Mob2, MOB kinase activator 2, Rattus norvegicus

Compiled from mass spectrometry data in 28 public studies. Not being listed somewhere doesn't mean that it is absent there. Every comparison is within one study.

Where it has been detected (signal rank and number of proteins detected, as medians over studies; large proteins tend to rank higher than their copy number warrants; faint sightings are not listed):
  submandibular gland | rank 1800 of 4700 (1 study)
  lung | rank 2500 of 7600 (2 studies, 2000 to 3000)
  trigeminal ganglion | rank 2100 of 4800 (1 study)
  INS-1E cells | rank 3100 of 10000 (1 study)
  kidney | rank 2900 of 7600 (2 studies, 2200 to 3700)
  cerebellar white matter | rank 2400 of 4900 (1 study)
  heart | rank 2600 of 5500 (4 studies, 2200 to 3000)
  liver | rank 2700 of 5900 (2 studies, 2400 to 3000)
  medial prefrontal cortex | rank 2500 of 4500 (1 study)
  NR8383 cells | rank 3100 of 6000 (1 study)
  glomerulus | rank 3100 of 6200 (1 study)
  heart left ventricle | rank 2500 of 3600 (2 studies, 2400 to 2600)
  kidney tubules | rank 3300 of 5900 (1 study)
  neurointermediate lobe of pituitary | rank 3700 of 7400 (2 studies, 2800 to 4700)
  right ventricle | rank 3200 of 5300 (1 study)
  hippocampus | rank 3100 of 4800 (5 studies, 1900 to 4600)
  left atrium | rank 3400 of 5600 (1 study)
  right atrium | rank 3400 of 5700 (1 study)
  left ventricle | rank 3500 of 5400 (1 study)
  INS-1 cells | rank 3500 of 5000 (1 study)
  primitive heart tube | rank 4200 of 7100 (1 study)
  heart primordium | rank 4300 of 7200 (1 study)

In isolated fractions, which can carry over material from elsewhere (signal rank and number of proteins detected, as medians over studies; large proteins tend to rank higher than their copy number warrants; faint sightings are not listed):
  INS-1E cells, cytoplasm | rank 1600 of 6800 (1 study)

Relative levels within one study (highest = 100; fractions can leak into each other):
  fractions of INS-1E cells: cytoplasm 100, whole 36, nucleus 2, membranes 1

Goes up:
  3 days of differentiation vs undifferentiated myoblasts — membrane-enriched fraction of rat L6 myoblast cell line differentiated into myotubes — 1.4-fold (n=3)
  7-day myotubes vs undifferentiated myoblasts — membrane-enriched fraction of rat L6 myoblast cell line differentiated into myotubes — 1.9-fold (n=3)

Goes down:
  bile acid diet (1% w/w, 10 days) vs control diet — colonic epithelial cells isolated from male Wistar Munich rats — 1.3-fold (n=5)

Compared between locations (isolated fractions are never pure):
  cytoplasm vs total lysate — Rattus norvegicus INS-1E cells — 2-fold higher (n=3)
  membrane fraction vs total lysate — Rattus norvegicus INS-1E cells — 45-fold lower (n=3)
  nucleus vs total lysate — Rattus norvegicus INS-1E cells — 20-fold lower (n=3)